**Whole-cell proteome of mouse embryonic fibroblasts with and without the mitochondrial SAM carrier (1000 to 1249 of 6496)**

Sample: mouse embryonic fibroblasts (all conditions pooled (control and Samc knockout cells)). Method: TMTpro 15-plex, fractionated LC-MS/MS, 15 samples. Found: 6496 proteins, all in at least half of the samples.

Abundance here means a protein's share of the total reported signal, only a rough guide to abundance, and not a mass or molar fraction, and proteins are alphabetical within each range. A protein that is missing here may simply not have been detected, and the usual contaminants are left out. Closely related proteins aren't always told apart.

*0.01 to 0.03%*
Abcc1
Abcd3
Acaa2
Acad9
Acadl
Acadm
Acot9/Acot10
Actg1
Actl6a
Ahnak2
Akap9
Ampd2
Anapc5
Ankfy1
Ankle2
Anp32a
Arfgap2
Arfip1
Arih1
Ascc3
Atad3a
Atp1b3
Atp5f1c
Atp6v1a
Atp6v1b2
Atxn2
Baiap2
Bcap31
Bin1
Bms1
Bod1l
Bpnt1
Bub3
Bzw2
Capza1
Cbx3
Ccdc88a
Cdk11b
Cep55
Cherp
Clint1
Cmtr1
Cndp2
Cnn1
Cobll1
Col5a2
Col6a1
Col6a3
Cpsf1
Cpsf3
Csk
Csnk2a1
Cspg4
Cstf2
Ctr9
Cttnbp2nl
Cyc1
Cyp51a1
Dbn1
Ddx20
Ddx47
Decr1
Dhrs1
Dhx36
Dlg1
Dnajb1
Dnajc3
Dpp9
Drg1
Ebna1bp2
Ece1
Eef1b
Ehd4
Eif4h
Erap1
Ercc6l
Ero1a
Etfa
Fbl
Fhl3
Fkbp3
Flot2
Fus
G3bp2
Gaa
Galk1
Get3
Gorasp2
Grpel1
Gsk3b
Gsr
Gstm1
Heatr3
Heatr5a
Hells
Hint1
Hmgb2
Hmgcs1
Hmox1
Hmox2
Hook3
Hprt1
Hspa14
Hspe1
Inf2
Ints3
Itsn1
Khdrbs1
Kpna4
Lgals3
Lnpep
Lrrc40
Lrrc47
Ltbp1
Luzp1
Macroh2a1
Map1s
Mdc1
Mdh1
Metap1
Mif
Mlec
Mpp1
Mtpn
Myg1
Naa25
Nampt
Nap1l4
Ncbp1
Ncor2
Nedd4l
Nipbl
Nln
Nop14
Nop58
Nsd2
Nup160
Nup188
Nup50
Nup85
Nxf1
Osbpl3
Otub1
P3h1
Papss1
Pc
Pcmt1
Plcg1
Pmpcb
Pnn
Pnpt1
Pold1
Ppm1g
Ppp1r18
Ppp2ca
Ppp2r2a
Prdx2
Prdx4
Prp4k
Psma7
Psmb1
Psmd14
Psmd4
Psph
Ptges3
Pum1
Rab11b/Rab11a
Rab2a
Rabgap1
Rae1
Raver1
Rbm17
Rbm19
Rbm26
Rbm3
Rcn1
Rcn2
Relch
Rfc2
Rif1
Rnf20
Rpap3
Rpl12
Rpl18
Rpl18a
Rpl22
Rpl24
Rpl28
Rpl34
Rps15a
Rps16
Rps17
Rps21
Rps27
Rrs1
Rsf1
Sacm1l
Sart1
Sec16a
Sec23a
Sec24b
Sec24c
Sgpl1
Sgta
Sh3gl1
Sh3glb1
Shmt1
Skic2
Skic3
Slc25a12
Slfn9
Snx9
Spag9
Specc1
Specc1l
Sri
Stau1
Stk3
Suclg2
Sun2
Svil
Tbca
Tbcd
Tbl3
Tcea1
Tfip11
Thoc1
Tmod3
Tomm34
Tp53bp1
Ttc27
Tubb2b
Ube2i
Ube3c
Uchl3/Uchl4
Uchl5
Unc45a
Uqcrc2
Utp18
Vapa
Vbp1
Vps13c
Vrk1
Washc2
Wdr3
Wdr36
Xpo7
Xrcc6
Zc3hav1
Znf638